## Homo sapiens PROSER1 (Proline and serine-rich protein 1)

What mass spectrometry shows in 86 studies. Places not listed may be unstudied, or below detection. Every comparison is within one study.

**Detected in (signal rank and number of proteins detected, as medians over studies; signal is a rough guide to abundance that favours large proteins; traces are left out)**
- 2-cell embryo; rank 570 of 6100 (1 study)
- blastocyst; rank 1900 of 5800 (1 study)
- germinal vesicle oocytes; rank 2300 of 6000 (1 study)
- Mast97 cells; rank 3300 of 8700 (1 study)
- MAST109 cells; rank 3800 of 8700 (1 study)
- embryoid bodies; rank 4000 of 9500 (1 study)
- lymphoma cell lines; rank 4400 of 9100 (1 study)
- HEK293T cells; rank 4000 of 7600 (7 studies, 3200 to 6000)
- KCNR cells; rank 4400 of 8700 (1 study)
- iPSC-derived macrophages; rank 4500 of 9100 (1 study)
- iPSC-derived neuronal cells; rank 4300 of 7600 (1 study)
- trophectoderm-like cells; rank 4700 of 8600 (1 study)
- double-positive cells; rank 3900 of 5800 (1 study)
- neural progenitor cells; rank 4500 of 7300 (3 studies, 3800 to 4600)
- T-ALL cells; rank 4600 of 7500 (1 study)
- RC-K8 cells; rank 4800 of 7800 (1 study)
- HEK293 cells; rank 5000 of 8500 (6 studies, 3900 to 6600)
- induced pluripotent stem cells; rank 4900 of 7900 (5 studies, 4000 to 5500)
- JJN-3 cells; rank 5100 of 8400 (1 study)
- SUM159PT cells; rank 4400 of 6400 (1 study)
- iPSC-derived cardiomyocytes; rank 5900 of 11000 (1 study)
- MCF-7 cells; rank 4900 of 7400 (3 studies, 4900 to 5600)
- K562 cells; rank 4600 of 6600 (2 studies, 3500 to 5700)
- hESC-derived organoids; rank 4800 of 7200 (1 study)
- embryonic stem cells; rank 5500 of 9300 (2 studies, 5400 to 5700)
- SK-N-BE(2) cells; rank 5100 of 7600 (1 study)
- A549 cells; rank 5300 of 7900 (1 study)
- Jurkat cells; rank 5300 of 7600 (2 studies, 5200 to 5300)
- Huh7 cells; rank 6400 of 11000 (1 study)
- MDA-MB-468 cells; rank 6600 of 11000 (1 study)
- Merkel cell carcinoma xenograft tumor (Homo sapiens with Mus musculus); rank 6600 of 11000 (1 study)
- foreskin fibroblasts; rank 6000 of 8800 (1 study)
- prostate cancer cells; rank 6300 of 9600 (1 study)
- SW1463 cells; rank 6000 of 8600 (1 study)
- LNCaP cells; rank 6100 of 8800 (1 study)
- HAP1 cells; rank 6200 of 9000 (2 studies, 5900 to 6500)
- D283 Med cells; rank 6400 of 9600 (1 study)
- NCI-H660 cells; rank 6500 of 9500 (1 study)
- LS180 cells; rank 7000 of 11000 (1 study)
- HCT116 cells; rank 7000 of 11000 (1 study)
- 1321N1 cells; rank 7300 of 11000 (1 study)

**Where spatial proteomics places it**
- nucleus; U2OS cells
- centrosome; HEK293 cells

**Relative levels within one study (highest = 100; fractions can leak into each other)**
- haematopoietic and lymphoid cancer cell lines 100, autonomic ganglia cancer cell lines 70, large intestine cancer cell lines 63, urinary tract cancer cells 60, down to pleura cancer cell lines 20
- HCC1187 cells 100, LCC2 cells 99, HCC1954 cells 79, MCF7 cells 71, down to BT-549 cells 56
- SUM185PE cells 100, MDA-MB-453 cells 96, HCC1599 cells 85, HCC2157 cells 74, down to MDA-MB-231 cells 46
- TANOUE cells 100, HPB-ALL cells 66, KARPAS-45 cells 61, MOLT-17 cells 54, down to SEM cells 32

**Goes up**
- 2-cell embryo vs germinal vesicle oocyte — human oocytes and preimplantation embryos from clinically discarded material — 15-fold (n=2)
- nsp15 H235A EndoU mutant vs wild-type SARS-CoV-2 (72 h) — human stem cell-derived lung alveolar type II epithelial cells — 2.3-fold (n=3)
- nsp15 K290A EndoU mutant vs wild-type SARS-CoV-2 (72 h) — human stem cell-derived lung alveolar type II epithelial cells — 3-fold (n=3)
- EBV infection (2 days) vs uninfected — primary B cells isolated from human peripheral blood and cultured — 2.2-fold (n=3)
- EBV infection (4 days) vs uninfected — primary B cells isolated from human peripheral blood and cultured — 3.1-fold (n=3)
- EBV infection (7 days) vs uninfected — primary B cells isolated from human peripheral blood and cultured — 3-fold (n=3)
- EBV infection (14 days) vs uninfected — primary B cells isolated from human peripheral blood and cultured — 2.7-fold (n=3)
- EBV infection (28 days) vs uninfected — primary B cells isolated from human peripheral blood and cultured — 2.7-fold (n=3)
- iPSC 201B7 vs parental dermal fibroblasts — human induced pluripotent stem cells 201B7 vs human dermal fibroblasts HDF1388 in culture — quantified only in iPSC (n=3)
- large cell neuroendocrine carcinoma vs adenocarcinoma — early-stage non-small cell lung cancer tumours — 1.3-fold (n=10)
- differentiated vs undifferentiated, wild type — human SH-SY5Y neuroblastoma cells — 8.6-fold (n=3)
- DYRK1A inhibitor SM13797 (24 h) vs DMSO — human THP-1 cells — 1.9-fold (n=3)

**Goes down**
- alpha variant SARS-CoV-2 (7 days) vs not infected — human Calu-3 lung adenocarcinoma cells — 1.3-fold (n=3)
- cortical organoids (IDMA medium) vs undifferentiated iPSCs — 10-week cortical organoids differentiated from human induced pluripotent stem cells vs human induced pluripotent stem cells (UCLiOO017-A-1 line) — quantified only in iPSC (n=3)
- auxin-induced UPF1 depletion (24 h) vs DMSO — human HCT116 cells with auxin-inducible degron-tagged UPF1 — 1.9-fold (n=4)
- doxycycline-induced SPG7 E409Q vs uninduced (DMSO) — human HEK cells with inducible His-tagged SPG7 — 1.9-fold (n=5)
- MG132 vs DMSO in complete medium — human HEK293T cells — 1.5-fold (n=4)
- MG132 vs DMSO in cysteine-free medium — human HEK293T cells — 1.7-fold (n=4)
- venetoclax-azacitidine resistant subline vs parental — human HL-60 acute myeloid leukemia cells — 1.7-fold (n=4)
- Ngn2-induced neurons (18 days) vs hiPSCs — human hiPSC-derived Ngn2-induced neurons vs human hiPSCs — 4-fold (n=2)
- day 7 of neuronal induction vs undifferentiated iPSCs — human iPSC-derived cells carrying doxycycline-inducible NGN2, cultured feeder-free — 1.6-fold (n=3)
- day 14 of neuronal induction vs undifferentiated iPSCs — human iPSC-derived cells carrying doxycycline-inducible NGN2, cultured feeder-free — 1.7-fold (n=3)
- day 60 vs day 5 of maturation, wild type — human iPSC-derived cardiomyocytes — 3.9-fold (n=3)
- day 4 of differentiation vs day 0 iPSCs — human Ff-I01 iPSCs differentiated into hepatocyte-like cells in 2D culture — 2.2-fold (n=2)
- day 7 of differentiation vs day 0 iPSCs — human Ff-I01 iPSCs differentiated into hepatocyte-like cells in 2D culture — 1.8-fold (n=3)
- day 9 of differentiation vs day 0 iPSCs — human Ff-I01 iPSCs differentiated into hepatocyte-like cells in 2D culture — 1.5-fold (n=3)
- day 11 of differentiation vs day 0 iPSCs — human Ff-I01 iPSCs differentiated into hepatocyte-like cells in 2D culture — 2-fold (n=3); this study has 3 more such comparisons
- tamoxifen-resistant (TAMR) vs parental, both serum-starved and unstimulated — human MCF7 breast cancer cells — 1.6-fold (n=3)
- IFN-γ (48 h) vs no IFN-γ, both with negative control siRNA — human NCI-H1944 lung adenocarcinoma cells — 1.3-fold (n=3)
- IFN-γ (48 h) vs no IFN-γ, both with PTP4A1 siRNA — human NCI-H1944 lung adenocarcinoma cells — 1.3-fold (n=3)
- day 120 vs day 40 in hSYN1::dTomato+ neurons — hSYN1::dTomato-positive cells FACS-sorted from telencephalic organoids grown from human H9 dual reporter stem cells — 1.4-fold (n=3)
- compound T (48 h) vs DMSO — human PC3 cells — 1.5-fold (n=3)
- hypoxia vs normoxia, both at pH 6.4 — human SW1222 colorectal cancer cells — 2-fold (n=3)
- acidic pH 6.4 vs pH 7.4, both in hypoxia — human SW1222 colorectal cancer cells — 1.8-fold (n=3)
- SW620 vs SW480 cells — human SW620 colorectal adenocarcinoma cells vs human SW480 colorectal adenocarcinoma cells — 1.4-fold (n=3)

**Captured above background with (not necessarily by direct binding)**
- IL-23alpha co-IP vs empty vector, both UV-irradiated — co-immunoprecipitates from transfected human cells — 3.3-fold (n=3)
- Sid bait pull-down vs resin without bait, untreated cells — Sid-bait resin pull-downs from human cultured cells — quantified only in untreated, Sid (n=3)
- Sid bait pull-down vs resin without bait, monensin-treated cells — Sid-bait resin pull-downs from human cultured cells — quantified only in monensin, Sid (n=3)
- TurboID-TMEM192 vs cytosolic TurboID-NES, both after starvation and replenishment — streptavidin pull-downs of biotinylated proteins from human Flp-In T-REx 293 cells expressing TurboID fusions — 11-fold (n=3)
- GlcNAz labeling vs no GlcNAz — GlcNAz click-chemistry pull-downs from human HEK293T cells — 29-fold (n=3)
- BioID-Myc-EYA4 pull-down vs BioID-Myc alone — streptavidin pull-downs of biotinylated proteins from human HEK293T cells expressing BioID-Myc constructs — 160-fold (n=4)
- lysosomal APEX2 (LAMP1) vs cytosolic APEX2 (NES) — streptavidin pull-downs of APEX2-biotinylated proteins from human HEK293T cells — 3.5-fold (n=3)
- Flag-Tet2CD pull-down vs empty vector pull-down — anti-FLAG pull-downs from human SW480 colon cancer cells — quantified only in SW480 Tet2CD (n=3, technical repeats)
- Flag-Tet2CD pull-down vs empty vector pull-down — anti-FLAG pull-downs from human SW620 colon cancer cells — quantified only in SW620 Tet2CD (n=3, technical repeats)
- myc-BirA*-TLE1 proximity labelling vs myc-BirA* alone — streptavidin pull-downs from human U2OS cells expressing myc-BirA* constructs — quantified only in TLE1 bait (n=2)
- myc-BirA*-TLE3 proximity labelling vs myc-BirA* alone — streptavidin pull-downs from human U2OS cells expressing myc-BirA* constructs — quantified only in TLE3 bait (n=2)

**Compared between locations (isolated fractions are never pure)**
- nucleus vs whole cell input — human neural stem cells — 1.7-fold higher (n=4)
- nucleus vs cytosol — human neural stem cells — 1.7-fold higher (n=4)

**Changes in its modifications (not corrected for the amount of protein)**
- K126 acetylation (Q86XN7): HDAC3 knockout with catalytically inactive HDAC3 vs wild type — human HAP1 cells — 1.4-fold higher (n=3)
- S613 phosphorylation (Q86XN7): 30 min anti-IgM stimulation vs unstimulated, both with DMSO solvent — human BL-2 Burkitt lymphoma cells — 1.9-fold higher (n=2)
- S613 phosphorylation (Q86XN7): 10% serum (10 min) vs untreated — human cardiac myocytes (HCM) in culture — 79-fold higher (n=4)
- S613 phosphorylation (Q86XN7): 10% serum (10 min) vs untreated — human DLD-1 cells — 2.1-fold higher (n=4)
- S613 phosphorylation (Q86XN7): 10% serum (10 min) vs untreated — human HaCaT cells — 1.8-fold higher (n=4)
- S613 phosphorylation (Q86XN7): Salmonella infection (30 min) vs uninfected — human HCT116 cells — 1.6-fold higher (n=3)
- S613 phosphorylation (Q86XN7): cisplatin for 24 h vs untreated, V5-CT45 cells — human OVCAR5 ovarian cancer cells — 1.9-fold lower (n=4)
- S613 phosphorylation (Q86XN7): SCF (8 min) vs untreated — human skin-derived mast cells cultured from skin — 5.4-fold higher (n=3)
- T162 phosphorylation (Q86XN7): 30 min anti-IgM stimulation vs unstimulated, both with DMSO solvent — human BL-2 Burkitt lymphoma cells — 1.4-fold lower (n=2)